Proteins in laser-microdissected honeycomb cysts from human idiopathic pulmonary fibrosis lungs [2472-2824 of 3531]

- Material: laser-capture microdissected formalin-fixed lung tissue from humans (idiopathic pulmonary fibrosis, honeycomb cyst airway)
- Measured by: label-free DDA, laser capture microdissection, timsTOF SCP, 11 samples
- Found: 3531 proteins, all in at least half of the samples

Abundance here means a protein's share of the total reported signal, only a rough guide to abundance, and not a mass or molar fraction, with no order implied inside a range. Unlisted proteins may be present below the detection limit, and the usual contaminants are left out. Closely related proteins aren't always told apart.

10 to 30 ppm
gene	accession	protein_name
ABCA3	Q99758	Phospholipid-transporting ATPase ABCA3
ABHD10	Q9NUJ1	Palmitoyl-protein thioesterase ABHD10, mitochondrial
ACOX3	O15254	Peroxisomal acyl-coenzyme A oxidase 3
ACP2	P11117	Lysosomal acid phosphatase
ACSF3	Q4G176	Malonate--CoA ligase ACSF3, mitochondrial
ACTR1B	P42025	Beta-centractin
ADH1C	P00326	Alcohol dehydrogenase 1C
AKAP1	Q92667	A-kinase anchor protein 1, mitochondrial
ALDH1A3	P47895	Retinaldehyde dehydrogenase 3
ALDH1L1	O75891	Cytosolic 10-formyltetrahydrofolate dehydrogenase
ALG1	Q9BT22	Chitobiosyldiphosphodolichol beta-mannosyltransferase
AMBP	P02760	Protein AMBP
AMPD3	Q01432	AMP deaminase 3
AP3M1	Q9Y2T2	AP-3 complex subunit mu-1
AP3S1	Q92572	AP-3 complex subunit sigma-1
APOBR	Q0VD83	Apolipoprotein B receptor
AQR	O60306	RNA helicase aquarius
ARAF	P10398	Serine/threonine-protein kinase A-Raf
ARHGAP35	Q9NRY4	Rho GTPase-activating protein 35
ARHGEF1	Q92888	Rho guanine nucleotide exchange factor 1
ARMC3	Q5W041	Armadillo repeat-containing protein 3
ARMCX3	Q9UH62	Armadillo repeat-containing X-linked protein 3
ASCC3	Q8N3C0	Activating signal cointegrator 1 complex subunit 3
ATP6V1D	Q9Y5K8	V-type proton ATPase subunit D
ATXN2	Q99700	Ataxin-2
BACC1	Q8IXM2	BPTF-associated chromatin complex component 1
BAG1	Q99933	BAG family molecular chaperone regulator 1
BAG2	O95816	BAG family molecular chaperone regulator 2
BAG6	P46379	Large proline-rich protein BAG6
BCAT2	O15382	Branched-chain-amino-acid aminotransferase, mitochondrial
BID	P55957	BH3-interacting domain death agonist
BLOC1S2	Q6QNY1	Biogenesis of lysosome-related organelles complex 1 subunit 2
C16orf89	Q6UX73	UPF0764 protein C16orf89
CAB39	Q9Y376	Calcium-binding protein 39
CARHSP1	Q9Y2V2	Calcium-regulated heat-stable protein 1
CASP3	P42574	Caspase-3
CAV1	Q03135	Caveolin-1
CBR3	O75828	Carbonyl reductase [NADPH] 3
CBX1	P83916	Chromobox protein homolog 1
CCDC181	Q5TID7	Coiled-coil domain-containing protein 181
CCDC22	O60826	Coiled-coil domain-containing protein 22
CD207	Q9UJ71	C-type lectin domain family 4 member K
CD82	P27701	CD82 antigen
CD99	P14209	CD99 antigen
CDKN2AIP	Q9NXV6	CDKN2A-interacting protein
CDS2	O95674	Phosphatidate cytidylyltransferase 2
CFAP206	Q8IYR0	Cilia- and flagella-associated protein 206
CFAP91	Q7Z4T9	Cilia- and flagella-associated protein 91
CHID1	Q9BWS9	Chitinase domain-containing protein 1
CHMP1B	Q7LBR1	Charged multivesicular body protein 1b
CHMP6	Q96FZ7	Charged multivesicular body protein 6
CIMIP2B	A8MTA8	Ciliary microtubule inner protein 2B
CISD2	Q8N5K1	CDGSH iron-sulfur domain-containing protein 2
CLEC16A	Q2KHT3	Protein CLEC16A
CLXN	Q9HAE3	Calaxin
CNN1	P51911	Calponin-1
COG7	P83436	Conserved oligomeric Golgi complex subunit 7
COL5A1	P20908	Collagen alpha-1(V) chain
CORO1C	Q9ULV4	Coronin-1C
CORO2A	Q92828	Coronin-2A
COX20	Q5RI15	Cytochrome c oxidase assembly protein COX20, mitochondrial
COX7A2L	O14548	Cytochrome c oxidase subunit 7A2-like, mitochondrial
CPSF1	Q10570	Cleavage and polyadenylation specificity factor subunit 1
CRK	P46108	Adapter molecule crk
CRNN	Q9UBG3	Cornulin
CSPP1	Q1MSJ5	Centrosome and spindle pole-associated protein 1
CSTF2T	Q9H0L4	Cleavage stimulation factor subunit 2 tau variant
CTSE	P14091	Cathepsin E
CTSV	O60911	Cathepsin L2
CUX1	P39880	Homeobox protein cut-like 1
CYP20A1	Q6UW02	Cytochrome P450 20A1
CYP51A1	Q16850	Lanosterol 14-alpha demethylase
DBN1	Q16643	Drebrin
DCLK1	O15075	Serine/threonine-protein kinase DCLK1
DDTL	A6NHG4	D-dopachrome decarboxylase-like protein
DDX60	Q8IY21	Probable ATP-dependent RNA helicase DDX60
DFFA	O00273	DNA fragmentation factor subunit alpha
DGKA	P23743	Diacylglycerol kinase alpha
DNAAF1	Q8NEP3	Dynein axonemal assembly factor 1
DNAAF2	Q9NVR5	Protein kintoun
DNAI2	Q9GZS0	Dynein axonemal intermediate chain 2
DNAJC10	Q8IXB1	DnaJ homolog subfamily C member 10
DNM1L	O00429	Dynamin-1-like protein
DTYMK	P23919	Thymidylate kinase
DYDC2	Q96IM9	DPY30 domain-containing protein 2
DYNLT4	Q5JR98	Dynein light chain Tctex-type 4
EEFSEC	P57772	Selenocysteine-specific elongation factor
EFEMP1	Q12805	EGF-containing fibulin-like extracellular matrix protein 1
EIF2B2	P49770	Translation initiation factor eIF2B subunit beta
EIF3M	Q7L2H7	Eukaryotic translation initiation factor 3 subunit M
EMC8	O43402	ER membrane protein complex subunit 8
EML1	O00423	Echinoderm microtubule-associated protein-like 1
EML3	Q32P44	Echinoderm microtubule-associated protein-like 3
ENKUR	Q8TC29	Enkurin
EPS15	P42566	Epidermal growth factor receptor substrate 15
ERBIN	Q96RT1	Erbin
ERCC5	P28715	DNA excision repair protein ERCC-5
ERGIC3	Q9Y282	Endoplasmic reticulum-Golgi intermediate compartment protein 3
ERICH5	Q6P6B1	Glutamate-rich protein 5
ERLIN1	O75477	Erlin-1
ETFDH	Q16134	Electron transfer flavoprotein-ubiquinone oxidoreductase, mitochondrial
EXOC3	O60645	Exocyst complex component 3
EXOC8	Q8IYI6	Exocyst complex component 8
EXOSC8	Q96B26	Exosome complex component RRP43
EXOSC9	Q06265	Exosome complex component RRP45
F13A1	P00488	Coagulation factor XIII A chain
FAF1	Q9UNN5	FAS-associated factor 1
FAHD2A	Q96GK7	Oxaloacetate tautomerase FAHD2A, mitochondrial
FAM98A	Q8NCA5	Protein FAM98A
FBL	P22087	rRNA 2'-O-methyltransferase fibrillarin
FBXL8	Q96CD0	F-box/LRR-repeat protein 8
FBXW9	Q5XUX1	F-box/WD repeat-containing protein 9
FIP1L1	Q6UN15	Pre-mRNA 3'-end-processing factor FIP1
FKBP5	Q13451	Peptidyl-prolyl cis-trans isomerase FKBP5
FKBP9	O95302	Peptidyl-prolyl cis-trans isomerase FKBP9
FMO3	P31513	Flavin-containing monooxygenase 3
FNBP1L	Q5T0N5	Formin-binding protein 1-like
FUNDC2	Q9BWH2	FUN14 domain-containing protein 2
GADD45GIP1	Q8TAE8	Large ribosomal subunit protein mL64
GALK1	P51570	Galactokinase
GALNT12	Q8IXK2	Polypeptide N-acetylgalactosaminyltransferase 12
GFM1	Q96RP9	Elongation factor G, mitochondrial
GGA1	Q9UJY5	ADP-ribosylation factor-binding protein GGA1
GLB1	P16278	Beta-galactosidase
GLS	O94925	Glutaminase kidney isoform, mitochondrial
GMFB	P60983	Glia maturation factor beta
GMPS	P49915	GMP synthase [glutamine-hydrolyzing]
GNA13	Q14344	Guanine nucleotide-binding protein subunit alpha-13
GNE	Q9Y223	Bifunctional UDP-N-acetylglucosamine 2-epimerase/N-acetylmannosamine kinase
GOLT1B	Q9Y3E0	Vesicle transport protein GOT1B
GPD1	P21695	Glycerol-3-phosphate dehydrogenase [NAD(+)], cytoplasmic
GPNMB	Q14956	Transmembrane glycoprotein NMB
GRN	P28799	Progranulin
GRSF1	Q12849	G-rich sequence factor 1
GTF2F2	P13984	General transcription factor IIF subunit 2
HABP2	Q14520	Factor VII-activating protease
HARS2	P49590	Histidine--tRNA ligase, mitochondrial
HDDC2	Q7Z4H3	5'-deoxynucleotidase HDDC2
HDDC3	Q8N4P3	Guanosine-3',5'-bis(diphosphate) 3'-pyrophosphohydrolase MESH1
HEATR5B	Q9P2D3	HEAT repeat-containing protein 5B
HEXA	P06865	Beta-hexosaminidase subunit alpha
HMGN1	P05114	Non-histone chromosomal protein HMG-14
HMOX1	P09601	Heme oxygenase 1
HOOK3	Q86VS8	Protein Hook homolog 3
HSDL1	Q3SXM5	Inactive hydroxysteroid dehydrogenase-like protein 1
IGF2R	P11717	Cation-independent mannose-6-phosphate receptor
IGHV3-15	A0A0B4J1V0	Immunoglobulin heavy variable 3-15
IGKV2-24	A0A0C4DH68	Immunoglobulin kappa variable 2-24
ILVBL	A1L0T0	2-hydroxyacyl-CoA lyase 2
INTS3	Q68E01	Integrator complex subunit 3
IQCD	Q96DY2	Dynein regulatory complex protein 10
ISOC1	Q96CN7	Isochorismatase domain-containing protein 1
ITGAM	P11215	Integrin alpha-M
ITIH2	P19823	Inter-alpha-trypsin inhibitor heavy chain H2
KDM1A	O60341	Lysine-specific histone demethylase 1A
KIF3B	O15066	Kinesin-like protein KIF3B
KYAT3	Q6YP21	Kynurenine--oxoglutarate transaminase 3
KYNU	Q16719	Kynureninase
LAMB2	P55268	Laminin subunit beta-2
LBR	Q14739	Delta(14)-sterol reductase LBR
LCA5	Q86VQ0	Lebercilin
LGALSL	Q3ZCW2	Galectin-related protein
LPCAT3	Q6P1A2	Lysophospholipid acyltransferase 5
LRPAP1	P30533	Alpha-2-macroglobulin receptor-associated protein
LRRC23	Q53EV4	Leucine-rich repeat-containing protein 23
LSM8	O95777	U6 snRNA-associated Sm-like protein LSm8
LSP1	P33241	Lymphocyte-specific protein 1
MACROD1	Q9BQ69	ADP-ribose glycohydrolase MACROD1
MAN1A2	O60476	Mannosyl-oligosaccharide 1,2-alpha-mannosidase IB
MAP1S	Q66K74	Microtubule-associated protein 1S
MAP2K2	P36507	Dual specificity mitogen-activated protein kinase kinase 2
MAP2K3	P46734	Dual specificity mitogen-activated protein kinase kinase 3
MAPK13	O15264	Mitogen-activated protein kinase 13
MDH1B	Q5I0G3	Putative malate dehydrogenase 1B
MET	P08581	Hepatocyte growth factor receptor
METAP1	P53582	Methionine aminopeptidase 1
MFAP2	P55001	Microfibrillar-associated protein 2
MICU1	Q9BPX6	Calcium uptake protein 1, mitochondrial
MLPH	Q9BV36	Melanophilin
MMP7	P09237	Matrilysin
MNDA	P41218	Myeloid cell nuclear differentiation antigen
MOB1B	Q7L9L4	MOB kinase activator 1B
MOCS3	O95396	Adenylyltransferase and sulfurtransferase MOCS3
MOV10	Q9HCE1	Helicase MOV-10
MPP7	Q5T2T1	MAGUK p55 subfamily member 7
MPRIP	Q6WCQ1	Myosin phosphatase Rho-interacting protein
MRC1	P22897	Macrophage mannose receptor 1
MRPL19	P49406	Large ribosomal subunit protein bL19m
MRPL39	Q9NYK5	Large ribosomal subunit protein mL39
MRPL41	Q8IXM3	Large ribosomal subunit protein mL41
MRPL58	Q14197	Large ribosomal subunit protein mL62
MRPS21	P82921	Small ribosomal subunit protein bS21m
MTX2	O75431	Metaxin-2
MVD	P53602	Diphosphomevalonate decarboxylase
MX1	P20591	Interferon-induced GTP-binding protein Mx1
MYO5A	Q9Y4I1	Unconventional myosin-Va
NAA10	P41227	N-alpha-acetyltransferase 10
NACA4P	Q9BZK3	Putative nascent polypeptide-associated complex subunit alpha-like protein
NAGA	P17050	Alpha-N-acetylgalactosaminidase
NAXD	Q8IW45	ATP-dependent (S)-NAD(P)H-hydrate dehydratase
NAXE	Q8NCW5	NAD(P)H-hydrate epimerase
NBEA	Q8NFP9	Neurobeachin
NDUFA7	O95182	NADH dehydrogenase [ubiquinone] 1 alpha subcomplex subunit 7
NDUFAB1	O14561	Acyl carrier protein, mitochondrial
NDUFB6	O95139	NADH dehydrogenase [ubiquinone] 1 beta subcomplex subunit 6
NDUFS6	O75380	NADH dehydrogenase [ubiquinone] iron-sulfur protein 6, mitochondrial
NELFE	P18615	Negative elongation factor E
NFKB2	Q00653	Nuclear factor NF-kappa-B p100 subunit
NIPSNAP3A	Q9UFN0	Protein NipSnap homolog 3A
NME5	P56597	Nucleoside diphosphate kinase homolog 5
NOP58	Q9Y2X3	Nucleolar protein 58
NT5C3A	Q9H0P0	Cytosolic 5'-nucleotidase 3A
NUBPL	Q8TB37	Iron-sulfur cluster transfer protein NUBPL
NUDCD2	Q8WVJ2	NudC domain-containing protein 2
NUDT14	O95848	Uridine diphosphate glucose pyrophosphatase NUDT14
NUDT16	Q96DE0	U8 snoRNA-decapping enzyme
OGT	O15294	UDP-N-acetylglucosamine--peptide N-acetylglucosaminyltransferase 110 kDa subunit
OPTN	Q96CV9	Optineurin
OSBPL3	Q9H4L5	Oxysterol-binding protein-related protein 3
OSTF1	Q92882	Osteoclast-stimulating factor 1
P4HTM	Q9NXG6	Transmembrane prolyl 4-hydroxylase
PAK1	Q13153	Serine/threonine-protein kinase PAK 1
PDLIM7	Q9NR12	PDZ and LIM domain protein 7
PDS5A	Q29RF7	Sister chromatid cohesion protein PDS5 homolog A
PDXP	Q96GD0	Chronophin
PGK2	P07205	Phosphoglycerate kinase 2
PHPT1	Q9NRX4	14 kDa phosphohistidine phosphatase
PIBF1	Q8WXW3	Progesterone-induced-blocking factor 1
PIGS	Q96S52	GPI-anchor transamidase component PIGS
PIN4	Q9Y237	Peptidyl-prolyl cis-trans isomerase NIMA-interacting 4
PIP4K2C	Q8TBX8	Phosphatidylinositol 5-phosphate 4-kinase type-2 gamma
PITPNM1	O00562	Membrane-associated phosphatidylinositol transfer protein 1
PLEKHF2	Q9H8W4	Pleckstrin homology domain-containing family F member 2
PLPP2	O43688	Phospholipid phosphatase 2
POTEI	P0CG38	POTE ankyrin domain family member I
PPM1B	O75688	Protein phosphatase 1B
PPP1R12C	Q9BZL4	Protein phosphatase 1 regulatory subunit 12C
PPP1R2	P41236	Protein phosphatase inhibitor 2
PPP2R5E	Q16537	Serine/threonine-protein phosphatase 2A 56 kDa regulatory subunit epsilon isoform
PRCP	P42785	Lysosomal Pro-X carboxypeptidase
PRG3	Q9Y2Y8	Proteoglycan 3
PRPS2	P11908	Ribose-phosphate pyrophosphokinase 2
PRXL2A	Q9BRX8	Peroxiredoxin-like 2A
PSMG1	O95456	Proteasome assembly chaperone 1
PTGES	O14684	Prostaglandin E synthase
QKI	Q96PU8	KH domain-containing RNA-binding protein QKI
RAB35	Q15286	Ras-related protein Rab-35
RAB3GAP1	Q15042	Rab3 GTPase-activating protein catalytic subunit
RAB3GAP2	Q9H2M9	Rab3 GTPase-activating protein non-catalytic subunit
RABEP1	Q15276	Rab GTPase-binding effector protein 1
RABL2A	Q9UBK7	Rab-like protein 2A
RABL6	Q3YEC7	Rab-like protein 6
RAD21	O60216	Double-strand-break repair protein rad21 homolog
RAD23A	P54725	UV excision repair protein RAD23 homolog A
RAP1GDS1	P52306	Rap1 GTPase-GDP dissociation stimulator 1
RBBP7	Q16576	Histone-binding protein RBBP7
RBM3	P98179	RNA-binding protein 3
RBM7	Q9Y580	RNA-binding protein 7
RBMXL1	Q96E39	RNA binding motif protein, X-linked-like-1
RBP4	P02753	Retinol-binding protein 4
RBPMS	Q93062	RNA-binding protein with multiple splicing
RDH13	Q8NBN7	Retinol dehydrogenase 13
RHOC	P08134	Rho-related GTP-binding protein RhoC
RHOT2	Q8IXI1	Mitochondrial Rho GTPase 2
RMDN2	Q96LZ7	Regulator of microtubule dynamics protein 2
RNF20	Q5VTR2	E3 ubiquitin-protein ligase BRE1A
RNMT	O43148	mRNA cap guanine-N(7) methyltransferase
RP1	P56715	Oxygen-regulated protein 1
RPIA	P49247	Ribose-5-phosphate isomerase
RRAD	P55042	GTP-binding protein RAD
RRAGC	Q9HB90	Ras-related GTP-binding protein C
RTN1	Q16799	Reticulon-1
SAP18	O00422	Histone deacetylase complex subunit SAP18
SCYL2	Q6P3W7	SCY1-like protein 2
SEC24B	O95487	Protein transport protein Sec24B
SEH1L	Q96EE3	Nucleoporin SEH1
SELENOF	O60613	Selenoprotein F
SEPTIN10	Q9P0V9	Septin-10
SGTA	O43765	Small glutamine-rich tetratricopeptide repeat-containing protein alpha
SLC2A1	P11166	Solute carrier family 2, facilitated glucose transporter member 1
SLC39A7	Q92504	Zinc transporter SLC39A7
SLC44A4	Q53GD3	Choline transporter-like protein 4
SMAP	O00193	Small acidic protein
SMARCD2	Q92925	SWI/SNF-related matrix-associated actin-dependent regulator of chromatin subfamily D member 2
SMPD2	O60906	Sphingomyelin phosphodiesterase 2
SNF8	Q96H20	Vacuolar-sorting protein SNF8
SNRPC	P09234	U1 small nuclear ribonucleoprotein C
SNTB2	Q13425	Beta-2-syntrophin
SNX18	Q96RF0	Sorting nexin-18
SNX4	O95219	Sorting nexin-4
SNX9	Q9Y5X1	Sorting nexin-9
SORL1	Q92673	Sortilin-related receptor
SPAG7	O75391	Sperm-associated antigen 7
SPTB	P11277	Spectrin beta chain, erythrocytic
SPTLC1	O15269	Serine palmitoyltransferase 1
SRRM1	Q8IYB3	Serine/arginine repetitive matrix protein 1
ST6GALNAC1	Q9NSC7	Alpha-N-acetylgalactosaminide alpha-2,6-sialyltransferase 1
STK3	Q13188	Serine/threonine-protein kinase 3
STRBP	Q96SI9	Spermatid perinuclear RNA-binding protein
STRN	O43815	Striatin
STUB1	Q9UNE7	E3 ubiquitin-protein ligase CHIP
SUN1	O94901	SUN domain-containing protein 1
SVIL	O95425	Supervillin
SYAP1	Q96A49	Synapse-associated protein 1
SYVN1	Q86TM6	E3 ubiquitin-protein ligase synoviolin
TAP2	Q03519	Antigen peptide transporter 2
TBC1D2	Q9BYX2	TBC1 domain family member 2A
TFRC	P02786	Transferrin receptor protein 1
TIMM13	Q9Y5L4	Mitochondrial import inner membrane translocase subunit Tim13
TIMM50	Q3ZCQ8	Mitochondrial import inner membrane translocase subunit TIM50
TIMP3	P35625	Metalloproteinase inhibitor 3
TMEM192	Q8IY95	Transmembrane protein 192
TMEM245	Q9H330	Transmembrane protein 245
TMEM263	Q8WUH6	Transmembrane protein 263
TMEM30B	Q3MIR4	Cell cycle control protein 50B
TMEM87B	Q96K49	Transmembrane protein 87B
TMF1	P82094	TATA element modulatory factor
TMX3	Q96JJ7	Protein disulfide-isomerase TMX3
TMX4	Q9H1E5	Thioredoxin-related transmembrane protein 4
TOMM22	Q9NS69	Mitochondrial import receptor subunit TOM22 homolog
TOMM40	O96008	Mitochondrial import receptor subunit TOM40 homolog
TOR1B	O14657	Torsin-1B
TRIOBP	Q9H2D6	TRIO and F-actin-binding protein
TRIR	Q9BQ61	Telomerase RNA component interacting RNase
TSFM	P43897	Elongation factor Ts, mitochondrial
TTC1	Q99614	Tetratricopeptide repeat protein 1
TUBA1C	Q9BQE3	Tubulin alpha-1C chain
UBA3	Q8TBC4	NEDD8-activating enzyme E1 catalytic subunit
UBA7	P41226	Ubiquitin-like modifier-activating enzyme 7
UBE2O	Q9C0C9	(E3-independent) E2 ubiquitin-conjugating enzyme
UBQLN4	Q9NRR5	Ubiquilin-4
UNC119B	A6NIH7	Protein unc-119 homolog B
USP15	Q9Y4E8	Ubiquitin carboxyl-terminal hydrolase 15
USP39	Q53GS9	Ubiquitin carboxyl-terminal hydrolase 39
VAC14	Q08AM6	Protein VAC14 homolog
VAMP2	P63027	Vesicle-associated membrane protein 2
VCPIP1	Q96JH7	Deubiquitinating protein VCPIP1
VPS25	Q9BRG1	Vacuolar protein-sorting-associated protein 25
VPS26B	Q4G0F5	Vacuolar protein sorting-associated protein 26B
VPS33A	Q96AX1	Vacuolar protein sorting-associated protein 33A
VPS4A	Q9UN37	Vacuolar protein sorting-associated protein 4A
VWA8	A3KMH1	von Willebrand factor A domain-containing protein 8
WASL	O00401	Actin nucleation-promoting factor WASL
WDR18	Q9BV38	WD repeat-containing protein 18
WDR5	P61964	WD repeat-containing protein 5
WDR54	Q9H977	WD repeat-containing protein 54
WDR82	Q6UXN9	WD repeat-containing protein 82
WRNIP1	Q96S55	ATPase WRNIP1
YOD1	Q5VVQ6	Ubiquitin thioesterase OTU1
ZC2HC1A	Q96GY0	Zinc finger C2HC domain-containing protein 1A
ZC3H14	Q6PJT7	Zinc finger CCCH domain-containing protein 14
ZDHHC13	Q8IUH4	Palmitoyltransferase ZDHHC13
ZNF326	Q5BKZ1	DBIRD complex subunit ZNF326